orf19.13912 (Transcription factor TFIIIC subunit), Candida albicans [A0A1D8PQW6]

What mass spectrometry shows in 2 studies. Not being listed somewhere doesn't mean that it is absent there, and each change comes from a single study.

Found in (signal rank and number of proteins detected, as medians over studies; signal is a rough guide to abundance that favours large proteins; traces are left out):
- cultured cells  rank 430 of 3300 (1 study)
- bone marrow-derived macrophages (Mus musculus with Candida albicans)  rank 3500 of 9300 (1 study)

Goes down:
- Spider medium vs YNB minimal medium [Candida albicans SC5314 cells]: 2.2× (n=4)